Exosome complex component RRP45 (exos-9) in Caenorhabditis elegans [Q20128]

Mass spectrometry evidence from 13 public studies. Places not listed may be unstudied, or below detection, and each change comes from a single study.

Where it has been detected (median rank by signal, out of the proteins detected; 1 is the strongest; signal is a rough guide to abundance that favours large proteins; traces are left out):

gonad	rank 1100 of 2500 (1 study)
whole animal	rank 2700 of 5000 (3 studies, 2200 to 2900)
whole organism	rank 2400 of 3800 (5 studies, 1300 to 3100)
whole body	rank 3400 of 5100 (3 studies, 3100 to 3500)
young adult	rank 3800 of 5400 (1 study)

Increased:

whole adult Caenorhabditis elegans worms fed E. coli HT115 | ncl-1 RNAi vs control RNAi at adult day 6 | 1.5-fold (n=5)
whole adult Caenorhabditis elegans worms fed E. coli HT115 | ncl-1 RNAi vs control RNAi at adult day 12 | 1.7-fold (n=5)

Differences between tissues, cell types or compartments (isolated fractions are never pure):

Caenorhabditis elegans | gonad vs intestine, tissue pooled from five worms | 12-fold higher (n=4)